Mus musculus Arhgap5 Rho GTPase-activating protein 5

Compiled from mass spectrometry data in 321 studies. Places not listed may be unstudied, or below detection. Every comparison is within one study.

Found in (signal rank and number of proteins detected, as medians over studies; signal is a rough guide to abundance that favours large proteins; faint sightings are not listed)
- cortical astrocytes | no. 440 of 6500 (1 study)
- B16-F10 cells | no. 930 of 7400 (1 study)
- ML-1 cells | no. 920 of 7000 (1 study)
- NSC-34 cells | no. 920 of 6300 (1 study)
- embryo head | no. 1100 of 7400 (1 study)
- forebrain | no. 1100 of 7600 (1 study)
- thalamus | no. 1300 of 8800 (1 study)
- muscle stem cells | no. 1300 of 6900 (1 study)
- N9 microglia | no. 1300 of 6300 (1 study)
- E0771 cells | no. 1300 of 6000 (1 study)
- round spermatids | no. 1500 of 7000 (1 study)
- glomeruli | no. 1900 of 9700 (1 study)
- corpus callosum | no. 1400 of 5100 (2 studies, 1300 to 1500)
- spinal cord stem cell cultures | no. 1400 of 4900 (1 study)
- cortical cultures | no. 1400 of 4200 (1 study)
- spermatocytes | no. 1800 of 7000 (1 study)
- fibroblasts | no. 1900 of 7900 (1 study)
- intestinal organoids | no. 1600 of 4600 (1 study)
- brain | no. 1800 of 5900 (30 studies, middle half 1200 to 2500)
- spinal cord neural stem cells | no. 1700 of 5400 (1 study)
- spermatogonia | no. 2100 of 7300 (1 study)
- cortico-hippocampal neurons | no. 1600 of 3800 (1 study)
- MH22a cells | no. 2000 of 6300 (1 study)
- anterior presomitic mesoderm | no. 2200 of 7500 (1 study)
- colon epithelium (Mus musculus with Citrobacter rodentium) | no. 2100 of 6300 (1 study)
- LM3 cells | no. 2000 of 5800 (1 study)
- midbrain | no. 1900 of 5100 (1 study)
- prefrontal cortex | no. 2000 of 5600 (4 studies, 1500 to 2400)
- cerebral cortex | no. 2100 of 6500 (10 studies, middle half 1600 to 3200)
- spinal cord | no. 1900 of 5300 (2 studies, 1600 to 2300)
- cerebellum | no. 2000 of 5700 (8 studies, middle half 1800 to 2200)
- B16 cells | no. 2000 of 5600 (1 study)
- cortical cultures (Mus musculus with Human alphaherpesvirus 1) | no. 1700 of 4100 (1 study)
- podocytes | no. 2400 of 7400 (1 study)
- somites | no. 2400 of 7500 (1 study)
- lung fibroblasts | no. 2400 of 7100 (1 study)
- astrocytes | no. 2400 of 6800 (2 studies, 1200 to 3500)
- posterior presomitic mesoderm | no. 2500 of 7400 (1 study)
- MutuDC cells | no. 2300 of 6400 (1 study)
- colon epithelial cells | no. 2200 of 5800 (4 studies, 950 to 2700)
- embryonic fibroblasts | no. 2400 of 6800 (11 studies, middle half 2000 to 3300)
- microglia | no. 2400 of 6300 (7 studies, 280 to 3400)
- Purkinje cells | no. 1600 of 2600 (1 study)
- hippocampal neurons | no. 2600 of 7300 (2 studies, 1800 to 3400)
- striatum | no. 2300 of 5700 (7 studies, 830 to 3400)
- olfactory bulb | no. 2200 of 5200 (2 studies, 2200 to 2300)
- LLC cells | no. 2300 of 5500 (1 study)
- brown adipose tissue | no. 2600 of 6600 (2 studies, 1700 to 3400)
- dentate gyrus | no. 2200 of 4700 (1 study)
- ileum | no. 2500 of 6100 (1 study)
- cancer-associated fibroblasts | no. 2400 of 5500 (1 study)
- cortex | no. 2100 of 4200 (1 study)
- pancreas | no. 2900 of 7900 (1 study)
- heart left ventricle | no. 2400 of 5100 (2 studies)
- left atrium | no. 2500 of 5500 (1 study)
- hippocampus | no. 2300 of 4800 (26 studies, middle half 1900 to 2800)
- visceral adipose tissue | no. 3100 of 8700 (1 study)
- nucleus accumbens | no. 2500 of 5400 (1 study)
- subcutaneous adipose tissue | no. 3200 of 8700 (1 study)
- distal colon | no. 2600 of 6000 (1 study)
- small cell lung cancer cells | no. 2600 of 5700 (1 study)
- proximal colon | no. 2600 of 5900 (1 study)
- gastric epithelial cells | no. 2300 of 4400 (1 study)
- retina | no. 2700 of 6100 (5 studies, 2100 to 4400)
- Pfa1 cells | no. 2200 of 4100 (1 study)
- ventral tegmental area | no. 2000 of 3200 (1 study)
- hypothalamus | no. 2800 of 6200 (6 studies, 1900 to 3600)
- NIH-3T3 cells | no. 2900 of 6200 (4 studies, 2500 to 3800)
- testis | no. 3200 of 7200 (5 studies, 890 to 5400)
- kidney | no. 2900 of 5900 (16 studies, middle half 1800 to 3700)
- primary neurons | no. 3600 of 9200 (1 study)
- pericytes | no. 2700 of 5000 (1 study)
- cardiac outflow tract | no. 3000 of 6200 (1 study)
- small intestine epithelium | no. 2700 of 4900 (1 study)
- heart | no. 2600 of 4500 (4 studies, 1900 to 3900)
- mixed forebrain culture | no. 2300 of 3300 (1 study)
- left ventricle | no. 2800 of 4900 (1 study)
- brain endothelial cells | no. 3400 of 7200 (1 study)
- kidney glomerulus | no. 3700 of 8800 (1 study)
- neocortex | no. 2800 of 5100 (1 study)
- cortical neurons | no. 2800 of 4900 (5 studies, 2100 to 3100)
- large intestine | no. 3400 of 7300 (1 study)
- embryo | no. 3000 of 5700 (1 study)
- head | no. 3000 of 5800 (1 study)
- right ventricle | no. 2800 of 5100 (1 study)
- iKras PDAC cells | no. 2900 of 5100 (1 study)
- CD8+ T cells | no. 3600 of 7800 (2 studies, 2300 to 4900)
- embryonic stem cells | no. 3100 of 5700 (15 studies, middle half 2700 to 3500)
- diaphragm | no. 3200 of 6100 (1 study)
- pancreatic islets | no. 3500 of 7200 (4 studies, 3300 to 4200)
- adipose tissue | no. 3300 of 6500 (1 study)
- pluripotent stem cells | no. 3400 of 7000 (1 study)
- intestinal epithelial cells | no. 3500 of 7300 (1 study)
- GT1-7 cells | no. 2500 of 3700 (1 study)
- nucleus pulposus | no. 2700 of 4300 (1 study)
- MIN6 cells | no. 3800 of 8300 (1 study)
- lung | no. 3500 of 6800 (10 studies, middle half 2200 to 4800)
- glomerulus | no. 3000 of 5100 (2 studies, 2600 to 3500)
- pancreatic cancer organoids | no. 3100 of 5100 (1 study)
- epididymal white adipose tissue | no. 3300 of 6100 (2 studies, 2400 to 4200)
- liver | no. 3300 of 6000 (34 studies, middle half 2500 to 3800)
- intestine | no. 3500 of 6200 (2 studies, 2000 to 4900)
- small intestine | no. 3400 of 6000 (2 studies, 2500 to 4300)
- right atrium | no. 3300 of 5500 (2 studies, 2700 to 3800)
- C2C12 cells | no. 3400 of 6100 (2 studies, 3000 to 3800)
- kidney tubules | no. 3500 of 6100 (2 studies, 3400 to 3500)
- spleen | no. 3700 of 6600 (3 studies, 3500 to 4700)
- lung adenocarcinoma cells | no. 3400 of 5500 (1 study)
- sciatic nerve | no. 3700 of 6700 (4 studies, 1700 to 4800)
- cultured hippocampal neurons | no. 3100 of 4400 (1 study)
- cortical neurons (Mus musculus with West Nile virus) | no. 3300 of 4800 (1 study)
- BV-2 cells | no. 4000 of 7100 (2 studies, 2700 to 5300)
- retinal progenitor cells | no. 3300 of 4700 (1 study)
- gonadal adipose tissue | no. 3900 of 6400 (1 study)
- bone marrow-derived macrophages | no. 4000 of 6400 (4 studies, 2900 to 4500)
- immortalized bone marrow-derived macrophages | no. 3500 of 5100 (1 study)
- mammary xenograft tumor (Homo sapiens with Mus musculus) | no. 4500 of 8100 (1 study)
- tenocytes | no. 4000 of 6200 (1 study)
- colon | no. 4800 of 8800 (3 studies, 4600 to 4900)
- primary myoblasts | no. 4000 of 6000 (1 study)
- skin fibroblasts | no. 3800 of 5400 (1 study)
- pancreatic cancer cells | no. 4400 of 7100 (1 study)
- hepatocytes | no. 4600 of 7700 (2 studies, 3800 to 5400)
- subcutaneous white adipose tissue | no. 4400 of 7100 (2 studies, 3800 to 5100)
- Neuro-2a cells | no. 4500 of 7200 (2 studies, 4400 to 4600)
- ovary | no. 4100 of 5900 (1 study)
- spinal cord macrophages | no. 4900 of 8400 (1 study)
- dorsal root ganglion | no. 4800 of 7900 (3 studies, 2700 to 5300)
- cultured microglia | no. 4500 of 7000 (1 study)
- mini-oocytes | no. 4200 of 6000 (1 study)
- RAW264.7 cells | no. 4300 of 6200 (1 study)
- Hepa 1-6 cells | no. 4800 of 7800 (1 study)
- gonadal white adipocytes | no. 4800 of 7600 (1 study)
- thoracic aorta | no. 4900 of 7900 (1 study)
- stomach | no. 4900 of 7700 (3 studies, 3200 to 5800)
- blood progenitor cells | no. 5300 of 8300 (1 study)
- IMG microglial cells | no. 5500 of 8100 (1 study)

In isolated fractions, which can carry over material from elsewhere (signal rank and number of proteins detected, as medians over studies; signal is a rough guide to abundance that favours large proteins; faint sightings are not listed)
- cerebral cortex, synaptoneurosomes | no. 720 of 8600 (1 study)
- brain, membranes | no. 780 of 3900 (3 studies, 160 to 860)
- brain, extracellular vesicles | no. 960 of 3700 (1 study)
- hippocampus, synaptosomes | no. 1300 of 4800 (1 study)
- cerebral cortex, synaptosomes | no. 1700 of 6400 (2 studies, 1200 to 2200)

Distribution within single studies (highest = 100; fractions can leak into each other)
- microglia 100, cultured microglia 31, BV-2 cells 21
- brain 100, kidney 72, liver 56
- brain 100, small intestine 58, kidney 48, lung 45, down to heart 23
- dorsal spinal cord 100, sciatic nerve 41, dorsal root ganglion 28, paw skin 18
- fractions of 4T1 cells: motile vesicles 100, blebbisomes 44, small extracellular vesicles 44, large extracellular vesicles 40, down to 2800 g pellet 30

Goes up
- TLR9 ligand added vs none, in wild-type B cells stimulated with anti-IgM and anti-CD40 [splenic CD23+ B cells from mice, purified and stimulated in vitro]: 1.9x (n=4)
- TLR9 ligand added vs none, in Rock1 knockout B cells stimulated with anti-IgM and anti-CD40 [splenic CD23+ B cells from mice, purified and stimulated in vitro]: 1.7x (n=4)
- anti-CD40 + IL-4 (40 h) vs naive [B cells purified from lymph nodes of adult C57BL/6 mice]: quantified only in CD40 + IL-4 (n=3)
- anti-IgM + anti-CD40 + IL-4 (40 h) vs naive [B cells purified from lymph nodes of adult C57BL/6 mice]: quantified only in IgM + CD40 + IL-4 (n=3)
- anti-IgM + IL-4 (40 h) vs naive [B cells purified from lymph nodes of adult C57BL/6 mice]: quantified only in IgM + IL-4 (n=3)
- Compound 27 Elovl1 inhibitor (5 days) vs vehicle [cytoplasmic fraction of bone marrow cells from INR leukemic mice co-cultured with bone marrow endothelial cells]: 1.9x (n=3)
- Compound 27 Elovl1 inhibitor (7 days) vs vehicle [membrane fraction of bone marrow cells from INR leukemic mice co-cultured with bone marrow endothelial cells]: 1.5x (n=3)
- germ-free vs conventional microbiota [cecum of adult female C57BL/6J mice]: 2.3x (n=7)
- ethanol vs untreated, in wild-type cells [mouse kidney medullary (KM) cells]: quantified only in WT EtOH (n=3)
- ethanol vs untreated, in Bbs4 knockout cells [mouse kidney medullary (KM) cells]: quantified only in Bbs4 KO EtOH (n=3)
- HDAC1 knockout vs wild type, under classical Th2 polarisation [in vitro polarised CD4+ T cells from spleen and lymph nodes of mice]: 1.4x (n=4)

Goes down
- MYCi361 vs untreated, both activated [primary B cells from mouse lymph nodes]: 4x (n=3)
- high-fat diet vs normal chow diet [interscapular brown adipose tissue of mice]: 1.6x (n=4)
- insulin glargine vs vehicle, in Atm knockout [cerebellum of adult mice]: 2.3x (n=3)
- wild-type C. rodentium-attached cells (6 dpi) vs uninfected [EpCAM+ colonic epithelial cells sorted from distal colon of C57BL/6 mice]: 2x (n=3)
- CRM12 C. rodentium-attached cells (6 dpi) vs uninfected [EpCAM+ colonic epithelial cells sorted from distal colon of C57BL/6 mice]: 2x (n=3)
- CYLD-deficient vs wild-type, day 4 of reprogramming [mouse embryonic fibroblasts and early iPSC colonies during reprogramming with Yamanaka factors]: 1.6x (n=3)
- Lonp1 siRNA knockdown vs non-targeting siRNA, both in Clpp knockout cells [immortalized mouse embryonic fibroblasts]: 1.5x (n=3)
- type 2 diabetes (DMSO vehicle) vs healthy control [hippocampus of adult mice]: 4x (n=4)
- Slc6a6 (TauT) knockout vs wild type [Lin-negative leukemia stem cells sorted from spleens of leukemic mice]: 2.3x (n=5)
- CGI-58 ASO vs control ASO, both on CDAHFD [liver of mice fed a choline-deficient, L-amino acid-defined, high-fat diet]: 1.7x (n=6)
- osmotic stress (sucrose 450 mosm/L, 24 h) vs control medium, both mock transfected [mouse embryonic fibroblast (MEF) cells]: 2.1x (n=5)
- LPS vs untreated, in ROSA control knockout cells [RAW264.7-Dox-Cas9 mouse macrophage cells with Cas9 induced by doxycycline]: 1.8x (n=3)
- high-fat diet vs control diet [visceral white adipose tissue of adult male C57BL/6 mice]: 2.2x (n=6)

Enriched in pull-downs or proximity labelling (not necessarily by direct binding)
- anti-α5 IP vs anti-Gria2/3 control IP [immunoprecipitates from mouse hippocampus extract]: 3.8x (n=4)
- anti-α5 IP vs anti-Gria2/3 control IP [immunoprecipitates from mouse olfactory bulb extract]: 6.3x (n=4)

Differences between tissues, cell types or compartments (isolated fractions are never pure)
- MoVes vs small EVs [extracellular vesicles from mouse 4T1 breast cancer cells]: 2.6x higher (n=3)
- MoVes vs large EVs [extracellular vesicles from mouse 4T1 breast cancer cells]: 2.2x higher (n=3)
- isolated brain endothelial cells vs full brain tissue [Mus musculus]: 3x lower (n=4)
- cerebellum vs hippocampus, males [Mus musculus synaptic membranes]: 2.1x higher (n=4)
- cerebellum vs frontal cortex [Mus musculus]: 1.5x higher (n=8)
- dorsal spinal cord vs dorsal root ganglia [Mus musculus]: 3.5x higher (n=6)
- kidney vs brain [Mus musculus]: 1.4x lower (n=2)
- left atrium vs left ventricle [heart tissue of mice]: 1.6x higher (n=3)
- liver vs brain [Mus musculus]: 1.6x lower (n=2)
- liver vs brain [Mus musculus]: 1.8x lower (n=2)
- nucleus vs whole cell input [mouse neural stem cells]: 1.6x lower (n=4)
- TIS vs parental cell lysate [Mus musculus T-cell blasts]: 7.1x higher (n=3)

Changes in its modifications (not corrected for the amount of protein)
- S1174 phosphorylation (P97393): ruxolitinib and EPO vs EPO alone, wild-type JAK2 [mouse Ba/F3 pro-B cells expressing JAK2]: 2.2x lower (n=4)
- S1174 phosphorylation (P97393): quizartinib (24 h) vs untreated [mouse Ba/F3 cells expressing FLT3-ITD with the insertion in the juxtamembrane domain]: 2.2x lower (n=4)
- S1196 phosphorylation (P97393): pilocarpine-induced status epilepticus vs mock treatment, both 24 h after, diazepam given to both [hippocampus of adult male C57BL/6N mice]: 1.4x higher (n=4)
- S1196 and/or S1203 phosphorylation (P97393): 4OHT induction of cRAF-ErT2 (2 h) vs non-induced, both with DMSO [Erk1-knockout, Erk2-null mouse embryonic stem cells expressing analogue-sensitive Erk2 Q103A and inducible cRAF-ErT2]: 4x higher (n=3)
- S1196 and/or S1203 phosphorylation (P97393): 1-NM-PP1 vs DMSO pretreatment, both with 4OHT induction [Erk1-knockout, Erk2-null mouse embryonic stem cells expressing analogue-sensitive Erk2 Q103A and inducible cRAF-ErT2]: 3.1x lower (n=3)
- S590 phosphorylation (P97393): pilocarpine-induced status epilepticus vs mock treatment, both 4 h after, diazepam given to both [hippocampus of adult male C57BL/6N mice]: 1.7x higher (n=4)
- S765 phosphorylation (P97393): BCNU and auranofin (2 h) vs untreated, both stimulated with insulin [3T3-L1 adipocytes differentiated in culture from fibroblasts]: 2x higher (n=4)
- S765 phosphorylation (P97393): insulin stimulation vs no insulin, both untreated [3T3-L1 adipocytes differentiated in culture from fibroblasts]: quantified only in control insulin (n=4)
- S765 phosphorylation (P97393): 4OHT induction of cRAF-ErT2 (2 h) vs non-induced, both with DMSO [Erk1-knockout, Erk2-null mouse embryonic stem cells expressing analogue-sensitive Erk2 Q103A and inducible cRAF-ErT2]: 5.5x higher (n=3)
- S951 phosphorylation (P97393): etoposide (0.5 µM, 4 h) vs untreated [mouse embryonic stem cells grown in SILAC medium]: 3.5x lower (n=2)
- S968 phosphorylation (P97393): insulin stimulation vs no insulin, both untreated [3T3-L1 adipocytes differentiated in culture from fibroblasts]: 3.4x higher (n=4)
- S968 phosphorylation (P97393): insulin (100 nM, 10 min) vs no insulin, in control cells [mouse 3T3-L1 adipocytes differentiated in culture]: 2.6x higher (n=6)
- S968 phosphorylation (P97393): insulin (100 nM, 10 min) vs no insulin, in dexamethasone-treated cells [mouse 3T3-L1 adipocytes differentiated in culture]: 4.9x higher (n=4)
- S968 phosphorylation (P97393): insulin (100 nM, 10 min) vs no insulin, in TNF-treated cells [mouse 3T3-L1 adipocytes differentiated in culture]: 3.5x higher (n=4)
- S968 phosphorylation (P97393): insulin (100 nM, 10 min) vs no insulin, in MPQ-treated cells [mouse 3T3-L1 adipocytes differentiated in culture]: 2.9x higher (n=4); this study has 4 more such comparisons